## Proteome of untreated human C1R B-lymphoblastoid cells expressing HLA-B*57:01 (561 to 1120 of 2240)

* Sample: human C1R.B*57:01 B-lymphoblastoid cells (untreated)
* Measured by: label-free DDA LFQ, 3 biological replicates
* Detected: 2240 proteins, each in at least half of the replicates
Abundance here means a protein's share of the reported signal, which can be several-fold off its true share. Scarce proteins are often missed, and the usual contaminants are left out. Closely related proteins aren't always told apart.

| gene | share (%) | detected in |
| --- | --- | --- |
| POR | 0.027 | 3/3 |
| EIF3G | 0.027 | 3/3 |
| APEX1 | 0.026 | 3/3 |
| PFDN5 | 0.026 | 3/3 |
| MKI67 | 0.026 | 3/3 |
| BANF1 | 0.026 | 3/3 |
| GNB1 | 0.026 | 3/3 |
| U2AF1/U2AF1L4 | 0.026 | 3/3 |
| HK2 | 0.026 | 3/3 |
| CPSF6 | 0.026 | 3/3 |
| NSUN2 | 0.026 | 3/3 |
| DFFA | 0.026 | 3/3 |
| G3BP1 | 0.026 | 3/3 |
| ETFB | 0.026 | 3/3 |
| ME2 | 0.026 | 3/3 |
| UBE2I | 0.026 | 3/3 |
| MARS1 | 0.026 | 3/3 |
| AIFM1 | 0.026 | 3/3 |
| QARS1 | 0.026 | 3/3 |
| USO1 | 0.025 | 3/3 |
| EIF3J | 0.025 | 3/3 |
| SNRPN/SNRPB | 0.025 | 3/3 |
| SKP1 | 0.025 | 3/3 |
| EIF4B | 0.025 | 3/3 |
| SNRNP70 | 0.025 | 3/3 |
| PSMD13 | 0.025 | 3/3 |
| DLD | 0.025 | 3/3 |
| TXNRD1 | 0.025 | 3/3 |
| AIMP1 | 0.025 | 3/3 |
| DNM2 | 0.025 | 3/3 |
| PSMC1 | 0.025 | 3/3 |
| RPL38 | 0.025 | 3/3 |
| CYCS | 0.025 | 3/3 |
| NCAPD2 | 0.025 | 3/3 |
| RPS23 | 0.025 | 3/3 |
| UQCRC2 | 0.025 | 3/3 |
| PDCD11 | 0.024 | 3/3 |
| EIF5B | 0.024 | 3/3 |
| ACP1 | 0.024 | 3/3 |
| SMC3 | 0.024 | 3/3 |
| IFI16 | 0.024 | 3/3 |
| PSMC5 | 0.024 | 3/3 |
| SEC23B | 0.024 | 3/3 |
| TXNDC5 | 0.024 | 3/3 |
| MSH2 | 0.024 | 3/3 |
| PNP | 0.023 | 3/3 |
| RBM8A | 0.023 | 3/3 |
| LRRC47 | 0.023 | 3/3 |
| SRM | 0.023 | 3/3 |
| DRG1 | 0.023 | 3/3 |
| UBE2V1 | 0.023 | 3/3 |
| NCF1C/NCF1/NCF1B | 0.023 | 3/3 |
| NPM3 | 0.023 | 3/3 |
| CSNK2A1/CSNK2A3 | 0.023 | 3/3 |
| MARCKS | 0.023 | 3/3 |
| GTPBP4 | 0.023 | 3/3 |
| PSMB5 | 0.023 | 3/3 |
| ASNS | 0.022 | 3/3 |
| MAGOHB | 0.022 | 3/3 |
| LUC7L2 | 0.022 | 3/3 |
| EIF2S2 | 0.022 | 3/3 |
| PSMD3 | 0.022 | 3/3 |
| KIF5B | 0.022 | 3/3 |
| HSPA4L | 0.022 | 3/3 |
| CDC37 | 0.022 | 3/3 |
| PSMD4 | 0.022 | 3/3 |
| BPNT1 | 0.022 | 3/3 |
| SRRT | 0.022 | 3/3 |
| ATAD3A | 0.022 | 3/3 |
| MRTO4 | 0.022 | 3/3 |
| SNRPF | 0.022 | 3/3 |
| UBE2K | 0.022 | 3/3 |
| DDX19A | 0.022 | 3/3 |
| IGF2BP3 | 0.022 | 3/3 |
| PAK2 | 0.022 | 3/3 |
| AP2B1 | 0.022 | 3/3 |
| EPB41L2 | 0.021 | 3/3 |
| TRIM25 | 0.021 | 3/3 |
| SAR1A | 0.021 | 3/3 |
| PFDN2 | 0.021 | 3/3 |
| SDHA | 0.021 | 3/3 |
| VARS1 | 0.021 | 3/3 |
| SGTA | 0.021 | 3/3 |
| RBM39 | 0.021 | 3/3 |
| RPS24 | 0.021 | 3/3 |
| U2SURP | 0.021 | 3/3 |
| HNRNPUL1 | 0.021 | 3/3 |
| EIF4E | 0.021 | 3/3 |
| CD74 | 0.021 | 3/3 |
| ARPC3 | 0.021 | 3/3 |
| EIF3K | 0.021 | 3/3 |
| PGLS | 0.021 | 3/3 |
| RAB6A/RAB6B | 0.021 | 3/3 |
| RPS29 | 0.021 | 3/3 |
| ACIN1 | 0.021 | 3/3 |
| THRAP3 | 0.021 | 3/3 |
| BOP1 | 0.021 | 3/3 |
| AHSA1 | 0.021 | 3/3 |
| HEATR1 | 0.02 | 3/3 |
| PSMD14 | 0.02 | 3/3 |
| PES1 | 0.02 | 3/3 |
| GSPT1 | 0.02 | 3/3 |
| PDCD6IP | 0.02 | 3/3 |
| DNAJA2 | 0.02 | 3/3 |
| IDH3A | 0.02 | 3/3 |
| GNAI3 | 0.02 | 3/3 |
| PFAS | 0.02 | 3/3 |
| HARS1 | 0.02 | 3/3 |
| CHD4 | 0.02 | 3/3 |
| OXCT1 | 0.02 | 3/3 |
| ALDH18A1 | 0.02 | 3/3 |
| UBE2M | 0.02 | 3/3 |
| HCFC1 | 0.02 | 3/3 |
| PFKM | 0.02 | 3/3 |
| HDAC1 | 0.02 | 3/3 |
| FTSJ3 | 0.02 | 3/3 |
| RPL37A | 0.02 | 3/3 |
| TRA2B | 0.02 | 3/3 |
| RDX | 0.02 | 3/3 |
| CSTB | 0.02 | 3/3 |
| CORO7 | 0.02 | 3/3 |
| UGP2 | 0.02 | 3/3 |
| USP7 | 0.02 | 3/3 |
| ERP44 | 0.02 | 3/3 |
| TNPO1 | 0.02 | 3/3 |
| LMAN2 | 0.02 | 3/3 |
| WARS1 | 0.019 | 3/3 |
| HSD17B4 | 0.019 | 3/3 |
| UBAP2L | 0.019 | 3/3 |
| RPL29 | 0.019 | 3/3 |
| STAT3 | 0.019 | 3/3 |
| RPA1 | 0.019 | 3/3 |
| SEC13 | 0.019 | 3/3 |
| SLIRP | 0.019 | 3/3 |
| SEC24C | 0.019 | 3/3 |
| RANBP2 | 0.019 | 3/3 |
| MAT2B | 0.019 | 3/3 |
| PSMB3 | 0.019 | 3/3 |
| TARDBP | 0.019 | 3/3 |
| AIP | 0.019 | 3/3 |
| STOML2 | 0.019 | 3/3 |
| DAZAP1 | 0.019 | 3/3 |
| ANP32E | 0.019 | 3/3 |
| DTYMK | 0.019 | 3/3 |
| PPP2CA/PPP2CB | 0.019 | 3/3 |
| JPT1 | 0.019 | 3/3 |
| EBNA1BP2 | 0.018 | 3/3 |
| DDB1 | 0.018 | 3/3 |
| STK26 | 0.018 | 3/3 |
| PSMD6 | 0.018 | 3/3 |
| B2M | 0.018 | 3/3 |
| ESYT1 | 0.018 | 3/3 |
| RRM2 | 0.018 | 3/3 |
| ATP1B3 | 0.018 | 3/3 |
| FEN1 | 0.018 | 3/3 |
| MTREX | 0.018 | 3/3 |
| PLS3 | 0.018 | 3/3 |
| RPL34 | 0.018 | 3/3 |
| ATP5PF | 0.018 | 3/3 |
| BID | 0.018 | 3/3 |
| ATP5F1D | 0.018 | 3/3 |
| UCHL5 | 0.018 | 3/3 |
| SCP2 | 0.018 | 3/3 |
| ZC3H15 | 0.018 | 3/3 |
| SAFB2 | 0.018 | 3/3 |
| VRK1 | 0.018 | 3/3 |
| TYMS | 0.018 | 3/3 |
| MAPK1 | 0.018 | 3/3 |
| PSMB2 | 0.018 | 3/3 |
| RPL36A/RPL36AL | 0.018 | 3/3 |
| PSMC3 | 0.018 | 3/3 |
| VPS35 | 0.018 | 3/3 |
| PSMB7 | 0.017 | 3/3 |
| SFXN1 | 0.017 | 3/3 |
| PSMB4 | 0.017 | 3/3 |
| SUMO1 | 0.017 | 3/3 |
| HUWE1 | 0.017 | 3/3 |
| DIAPH1 | 0.017 | 3/3 |
| DYNLL1 | 0.017 | 3/3 |
| DKC1 | 0.017 | 3/3 |
| SAE1 | 0.017 | 3/3 |
| SH3BGRL | 0.017 | 3/3 |
| CALU | 0.017 | 3/3 |
| ECH1 | 0.017 | 3/3 |
| RRP12 | 0.017 | 3/3 |
| PSMB6 | 0.017 | 3/3 |
| HLA-DQA1 | 0.017 | 3/3 |
| PSPC1 | 0.017 | 3/3 |
| EDC4 | 0.017 | 3/3 |
| DCTPP1 | 0.017 | 3/3 |
| PPAT | 0.017 | 3/3 |
| CORO1C | 0.017 | 3/3 |
| AIMP2 | 0.017 | 3/3 |
| EIF3F | 0.017 | 3/3 |
| DEK | 0.016 | 3/3 |
| GLRX3 | 0.016 | 3/3 |
| SMARCA4 | 0.016 | 3/3 |
| EML4 | 0.016 | 3/3 |
| PSMA2 | 0.016 | 3/3 |
| COPS4 | 0.016 | 3/3 |
| UBE2D2/UBE2D3 | 0.016 | 3/3 |
| DNM1L | 0.016 | 3/3 |
| DCTN2 | 0.016 | 3/3 |
| DDX18 | 0.016 | 3/3 |
| RAD50 | 0.016 | 3/3 |
| ZPR1 | 0.016 | 3/3 |
| PRPF6 | 0.016 | 3/3 |
| CDC42 | 0.016 | 3/3 |
| RPIA | 0.016 | 3/3 |
| IDI1 | 0.016 | 3/3 |
| MTPN | 0.016 | 3/3 |
| COTL1 | 0.016 | 3/3 |
| PABPC4 | 0.016 | 3/3 |
| MRPL12 | 0.016 | 3/3 |
| DIS3 | 0.016 | 3/3 |
| STT3A | 0.016 | 3/3 |
| ACTL6A | 0.016 | 3/3 |
| ARHGEF1 | 0.016 | 3/3 |
| LBR | 0.016 | 3/3 |
| TOMM40 | 0.016 | 3/3 |
| BLVRA | 0.016 | 3/3 |
| CSRP1 | 0.016 | 3/3 |
| SEC31A | 0.016 | 3/3 |
| ATP5MG | 0.016 | 3/3 |
| LARP1 | 0.016 | 3/3 |
| SMC4 | 0.016 | 3/3 |
| MT-CO2 | 0.015 | 3/3 |
| NUMA1 | 0.015 | 3/3 |
| XRN2 | 0.015 | 3/3 |
| DDX23 | 0.015 | 3/3 |
| ATXN10 | 0.015 | 3/3 |
| SORD | 0.015 | 3/3 |
| MSH6 | 0.015 | 3/3 |
| EIF5 | 0.015 | 3/3 |
| IDH1 | 0.015 | 3/3 |
| LTA4H | 0.015 | 3/3 |
| PSMD8 | 0.015 | 3/3 |
| DBNL | 0.015 | 3/3 |
| CBX5 | 0.015 | 3/3 |
| LASP1 | 0.015 | 3/3 |
| PITPNB | 0.015 | 3/3 |
| TTC1 | 0.015 | 3/3 |
| PFDN1 | 0.015 | 3/3 |
| RNH1 | 0.015 | 3/3 |
| PDS5A | 0.015 | 3/3 |
| ELOC | 0.015 | 3/3 |
| COMMD4 | 0.015 | 3/3 |
| PMPCB | 0.015 | 3/3 |
| CHERP | 0.015 | 3/3 |
| MACF1 | 0.015 | 3/3 |
| POLR2H | 0.015 | 3/3 |
| ACSL1 | 0.015 | 3/3 |
| ELOB | 0.015 | 3/3 |
| PSMC6 | 0.015 | 3/3 |
| SARS1 | 0.015 | 3/3 |
| LMNB2 | 0.015 | 3/3 |
| TXNDC17 | 0.015 | 3/3 |
| BCLAF1 | 0.015 | 3/3 |
| SEC22B | 0.015 | 3/3 |
| TPP2 | 0.014 | 3/3 |
| MTAP | 0.014 | 3/3 |
| VCL | 0.014 | 3/3 |
| VAPA | 0.014 | 3/3 |
| TOMM22 | 0.014 | 3/3 |
| DOCK2 | 0.014 | 3/3 |
| SKIC8 | 0.014 | 3/3 |
| SRI | 0.014 | 3/3 |
| EDF1 | 0.014 | 3/3 |
| THOP1 | 0.014 | 3/3 |
| CYB5R3 | 0.014 | 3/3 |
| IPO7 | 0.014 | 3/3 |
| ACTR1A | 0.014 | 3/3 |
| MTA2 | 0.014 | 3/3 |
| SRP68 | 0.014 | 3/3 |
| BCAP31 | 0.014 | 3/3 |
| TFAM | 0.014 | 3/3 |
| SNX5 | 0.014 | 3/3 |
| GRWD1 | 0.014 | 3/3 |
| VDAC3 | 0.014 | 3/3 |
| PACSIN2 | 0.014 | 3/3 |
| TCEA1 | 0.014 | 3/3 |
| SART1 | 0.014 | 3/3 |
| KPNA3 | 0.014 | 3/3 |
| BYSL | 0.014 | 3/3 |
| PCMT1 | 0.014 | 3/3 |
| SNX1 | 0.014 | 3/3 |
| ANXA11 | 0.014 | 3/3 |
| HMGA1 | 0.014 | 3/3 |
| GSR | 0.014 | 3/3 |
| SNX3 | 0.014 | 3/3 |
| MOB1A/MOB1B | 0.014 | 3/3 |
| BASP1 | 0.014 | 3/3 |
| ATP5PB | 0.014 | 3/3 |
| SNRPE | 0.014 | 3/3 |
| FAM98B | 0.013 | 3/3 |
| NDUFS1 | 0.013 | 3/3 |
| PSAT1 | 0.013 | 3/3 |
| PMVK | 0.013 | 3/3 |
| HLA-C | 0.013 | 3/3 |
| CMPK1 | 0.013 | 3/3 |
| CSDE1 | 0.013 | 3/3 |
| POLD1 | 0.013 | 3/3 |
| CLNS1A | 0.013 | 3/3 |
| DPYSL2 | 0.013 | 3/3 |
| SDHB | 0.013 | 3/3 |
| HNRNPUL2 | 0.013 | 3/3 |
| AP2A1 | 0.013 | 3/3 |
| TPD52 | 0.013 | 3/3 |
| HADH | 0.013 | 3/3 |
| PRPS2 | 0.013 | 3/3 |
| UFM1 | 0.013 | 3/3 |
| RO60 | 0.013 | 3/3 |
| CCDC124 | 0.013 | 3/3 |
| KIF2A | 0.013 | 3/3 |
| CKAP4 | 0.013 | 3/3 |
| GSS | 0.013 | 3/3 |
| AFG3L2 | 0.013 | 3/3 |
| NUDT21 | 0.013 | 3/3 |
| TRMT112 | 0.013 | 3/3 |
| GEMIN5 | 0.013 | 3/3 |
| SYAP1 | 0.013 | 3/3 |
| PDAP1 | 0.013 | 3/3 |
| RBM4/RBM4B | 0.013 | 3/3 |
| DNAJB11 | 0.013 | 3/3 |
| BTK | 0.013 | 3/3 |
| CRYZ | 0.013 | 3/3 |
| NCAPG | 0.013 | 3/3 |
| PPP1R7 | 0.013 | 3/3 |
| SUPT5H | 0.013 | 3/3 |
| FSCN1 | 0.013 | 3/3 |
| SAFB | 0.013 | 3/3 |
| RPA2 | 0.013 | 3/3 |
| ERAP1 | 0.013 | 3/3 |
| DCPS | 0.013 | 3/3 |
| CDC5L | 0.013 | 3/3 |
| MYG1 | 0.013 | 3/3 |
| GATD3 | 0.013 | 3/3 |
| RAB5C | 0.012 | 3/3 |
| CAPRIN1 | 0.012 | 3/3 |
| EIF2A | 0.012 | 3/3 |
| CSNK2B | 0.012 | 3/3 |
| PSMD7 | 0.012 | 3/3 |
| PSMA3 | 0.012 | 3/3 |
| ABCF1 | 0.012 | 3/3 |
| ATXN2L | 0.012 | 3/3 |
| CAPG | 0.012 | 3/3 |
| FTH1 | 0.012 | 3/3 |
| PGAM5 | 0.012 | 3/3 |
| HP1BP3 | 0.012 | 3/3 |
| CCAR2 | 0.012 | 3/3 |
| PDCD6 | 0.012 | 3/3 |
| CLINT1 | 0.012 | 3/3 |
| ZNF207 | 0.012 | 3/3 |
| GNL3 | 0.012 | 3/3 |
| RRP1B | 0.012 | 3/3 |
| QDPR | 0.012 | 3/3 |
| STK4 | 0.012 | 3/3 |
| PFDN6 | 0.012 | 3/3 |
| CHCHD3 | 0.012 | 3/3 |
| CHMP4B | 0.012 | 3/3 |
| PNPT1 | 0.012 | 3/3 |
| CLTA | 0.012 | 3/3 |
| COPZ1 | 0.012 | 3/3 |
| PLAA | 0.012 | 3/3 |
| TPR | 0.012 | 3/3 |
| ATP5MK | 0.012 | 3/3 |
| TTN | 0.012 | 3/3 |
| PSMG1 | 0.012 | 3/3 |
| NAA10/NAA11 | 0.012 | 3/3 |
| EEF1E1 | 0.012 | 3/3 |
| SMU1 | 0.012 | 3/3 |
| SNRPG/SNRPGP15 | 0.012 | 3/3 |
| ATP5ME | 0.012 | 3/3 |
| EIF3H | 0.012 | 3/3 |
| NAPA | 0.012 | 3/3 |
| NOL6 | 0.012 | 3/3 |
| RAB14 | 0.012 | 3/3 |
| MZB1 | 0.012 | 3/3 |
| PRDX5 | 0.012 | 3/3 |
| TBL3 | 0.011 | 3/3 |
| TBCB | 0.011 | 3/3 |
| CCDC47 | 0.011 | 3/3 |
| NCF2 | 0.011 | 3/3 |
| IL16 | 0.011 | 3/3 |
| RAB8A | 0.011 | 3/3 |
| TSN | 0.011 | 3/3 |
| NUP155 | 0.011 | 3/3 |
| TCOF1 | 0.011 | 3/3 |
| NHERF1 | 0.011 | 3/3 |
| PHPT1 | 0.011 | 3/3 |
| DDX27 | 0.011 | 3/3 |
| RNF213 | 0.011 | 3/3 |
| RFC4 | 0.011 | 3/3 |
| AP1B1 | 0.011 | 3/3 |
| ELMO1 | 0.011 | 3/3 |
| ABCF2 | 0.011 | 3/3 |
| FUBP3 | 0.011 | 3/3 |
| NOMO1/NOMO3/NOMO2 | 0.011 | 3/3 |
| RECQL | 0.011 | 3/3 |
| HMGB3 | 0.011 | 3/3 |
| PSMD5 | 0.011 | 3/3 |
| PRKCB | 0.011 | 3/3 |
| NAT10 | 0.011 | 3/3 |
| RAP1B/RAP1BL | 0.011 | 3/3 |
| ZNF326 | 0.011 | 3/3 |
| XPO5 | 0.011 | 3/3 |
| PRPF31 | 0.011 | 3/3 |
| PWP2 | 0.011 | 3/3 |
| LSM6 | 0.011 | 3/3 |
| RRBP1 | 0.011 | 3/3 |
| DPM1 | 0.011 | 3/3 |
| CRKL | 0.011 | 3/3 |
| EIF4A2 | 0.011 | 3/3 |
| SF3B6 | 0.011 | 3/3 |
| COX5B | 0.011 | 3/3 |
| SEPTIN6 | 0.011 | 3/3 |
| MAD2L1 | 0.011 | 3/3 |
| SMS | 0.011 | 3/3 |
| SNRNP40 | 0.011 | 3/3 |
| BLMH | 0.011 | 3/3 |
| HMBS | 0.011 | 3/3 |
| CHCHD2/CHCHD2P9 | 0.01 | 3/3 |
| PHF5A | 0.01 | 3/3 |
| UBA6 | 0.01 | 3/3 |
| RPS15 | 0.01 | 3/3 |
| TPD52L2 | 0.01 | 3/3 |
| DCTN1 | 0.01 | 3/3 |
| GLRX | 0.01 | 3/3 |
| USP39 | 0.01 | 3/3 |
| YTHDF2 | 0.01 | 3/3 |
| PPIH | 0.01 | 3/3 |
| COX6B1 | 0.01 | 3/3 |
| PRMT5 | 0.01 | 3/3 |
| COPE | 0.01 | 3/3 |
| DDX47 | 0.01 | 3/3 |
| VTA1 | 0.01 | 3/3 |
| PLEK | 0.01 | 3/3 |
| APMAP | 0.01 | 3/3 |
| NNT | 0.01 | 3/3 |
| PPID | 0.01 | 3/3 |
| TMED9 | 0.01 | 3/3 |
| DDX24 | 0.0099 | 3/3 |
| MVD | 0.0099 | 3/3 |
| EIF1AX/EIF1AY | 0.0099 | 3/3 |
| BAG2 | 0.0099 | 3/3 |
| ARPC5L | 0.0099 | 3/3 |
| SON | 0.0099 | 3/3 |
| G6PD | 0.0099 | 3/3 |
| AGL | 0.0099 | 3/3 |
| NMT1 | 0.0099 | 3/3 |
| DAD1 | 0.0098 | 3/3 |
| SART3 | 0.0098 | 3/3 |
| IRF4 | 0.0098 | 3/3 |
| TLK2/TLK1 | 0.0098 | 2/3 |
| RFC2 | 0.0097 | 3/3 |
| CYC1 | 0.0097 | 3/3 |
| NRDC | 0.0097 | 3/3 |
| AGPS | 0.0097 | 3/3 |
| FERMT3 | 0.0096 | 3/3 |
| DAP3 | 0.0096 | 3/3 |
| PML | 0.0096 | 3/3 |
| ITPA | 0.0096 | 3/3 |
| NAPG | 0.0096 | 3/3 |
| PGM2 | 0.0096 | 3/3 |
| BCCIP | 0.0096 | 3/3 |
| CSTF2/CSTF2T | 0.0095 | 3/3 |
| TMEM33 | 0.0095 | 3/3 |
| FXR1 | 0.0095 | 3/3 |
| COX6C | 0.0095 | 3/3 |
| SRPRB | 0.0094 | 3/3 |
| LUC7L3 | 0.0094 | 3/3 |
| GRPEL1 | 0.0094 | 3/3 |
| SNAP23 | 0.0093 | 3/3 |
| CAPZA2 | 0.0093 | 3/3 |
| ACSL3 | 0.0093 | 3/3 |
| SSR4 | 0.0093 | 3/3 |
| TAF15 | 0.0092 | 3/3 |
| CISD2 | 0.0092 | 3/3 |
| RAVER1 | 0.0092 | 3/3 |
| MYBBP1A | 0.0092 | 3/3 |
| STX7 | 0.0092 | 3/3 |
| PIN1 | 0.0092 | 3/3 |
| CLIC4 | 0.0092 | 3/3 |
| RAB27A | 0.0091 | 3/3 |
| CAPN1 | 0.0091 | 3/3 |
| CYRIB | 0.0091 | 3/3 |
| UMPS | 0.0091 | 3/3 |
| TAPBP | 0.0091 | 3/3 |
| BAZ1B | 0.0091 | 3/3 |
| GGCT | 0.0091 | 3/3 |
| TMEM205 | 0.0091 | 3/3 |
| ISG15 | 0.0091 | 3/3 |
| MRI1 | 0.009 | 3/3 |
| PGRMC1 | 0.009 | 3/3 |
| CKAP5 | 0.009 | 3/3 |
| ATP5F1EP2/ATP5F1E | 0.009 | 3/3 |
| IDH3B | 0.009 | 3/3 |
| NT5DC1 | 0.0089 | 3/3 |
| FKBP5 | 0.0089 | 3/3 |
| NTMT1 | 0.0089 | 3/3 |
| CD70 | 0.0089 | 3/3 |
| ALDH9A1 | 0.0089 | 3/3 |
| KCTD12 | 0.0089 | 3/3 |
| GNAS | 0.0089 | 3/3 |
| PTPRC | 0.0089 | 3/3 |
| NCBP1 | 0.0089 | 3/3 |
| CYFIP1 | 0.0088 | 3/3 |
| RAE1 | 0.0088 | 3/3 |
| RAC1/RAC3 | 0.0088 | 3/3 |
| ATP6V1A | 0.0088 | 3/3 |
| PSMD9 | 0.0088 | 3/3 |
| EHD1 | 0.0088 | 3/3 |
| DENR | 0.0088 | 3/3 |
| GSDME | 0.0088 | 3/3 |
| YRDC | 0.0088 | 3/3 |
| TIAL1 | 0.0087 | 3/3 |
| MAP4 | 0.0087 | 3/3 |
| PYGB | 0.0087 | 3/3 |
| DSTN | 0.0087 | 3/3 |
| RTN4 | 0.0087 | 3/3 |
| NOC2L | 0.0087 | 3/3 |
| ERO1A | 0.0087 | 3/3 |
| RTRAF | 0.0086 | 3/3 |
| SRSF5 | 0.0086 | 3/3 |
| HK1 | 0.0086 | 3/3 |
| TECR | 0.0086 | 3/3 |
| VBP1 | 0.0086 | 3/3 |
| SRSF11 | 0.0086 | 3/3 |
| WDR43 | 0.0086 | 3/3 |
| UGDH | 0.0086 | 3/3 |
| UCHL3 | 0.0085 | 3/3 |
| CD44 | 0.0085 | 3/3 |
| G3BP2 | 0.0085 | 3/3 |
| DNPEP | 0.0085 | 3/3 |
| SNRPC | 0.0085 | 3/3 |
| PYCR2 | 0.0085 | 3/3 |
| SF1 | 0.0084 | 3/3 |
| TUBB2A/TUBB2B | 0.0084 | 3/3 |
| CNBP | 0.0084 | 3/3 |
| PNN | 0.0084 | 3/3 |
| SRP54 | 0.0084 | 3/3 |
| PDHB | 0.0083 | 3/3 |
| PFKL | 0.0083 | 3/3 |
| PPP6C | 0.0083 | 3/3 |
| TMOD3 | 0.0083 | 3/3 |
| LETM1 | 0.0083 | 3/3 |
| MCCC2 | 0.0083 | 3/3 |
| EEA1 | 0.0083 | 3/3 |
| DNAJC9 | 0.0082 | 3/3 |
| TRIP13 | 0.0082 | 3/3 |
| PDXK | 0.0082 | 3/3 |
| XPOT | 0.0082 | 3/3 |
| CELF2 | 0.0081 | 3/3 |
| ARPC5 | 0.0081 | 3/3 |
| PDCD10 | 0.0081 | 3/3 |
| GORASP2 | 0.0081 | 3/3 |
| CYB5B | 0.0081 | 3/3 |
| PSMD12 | 0.0081 | 3/3 |
| USP10 | 0.008 | 3/3 |
| UBR4 | 0.008 | 3/3 |